Title: ACACA acetyl-CoA carboxylase, Gallus gallus

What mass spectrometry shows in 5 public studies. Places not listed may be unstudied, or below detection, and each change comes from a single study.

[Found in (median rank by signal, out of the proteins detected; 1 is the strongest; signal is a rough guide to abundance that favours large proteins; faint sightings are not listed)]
  liver	no. 240 of 5300 (1 study)
  DT40 cells	no. 440 of 4100 (1 study)
  brain	no. 950 of 6300 (1 study)
  embryonic fibroblasts	no. 860 of 2300 (1 study)
  chondrogenic micromass culture	no. 1500 of 5900 (1 study)

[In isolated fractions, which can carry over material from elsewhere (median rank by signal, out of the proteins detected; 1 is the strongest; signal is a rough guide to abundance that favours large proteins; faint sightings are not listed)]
  DT40 cells, chromatin	no. 1000 of 4200 (1 study)

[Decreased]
  chondrogenic micromass cultures from chicken embryonic limb bud chondroprogenitor cells; day 15 vs day 1 of chondrogenic culture: 1.6× (n=3)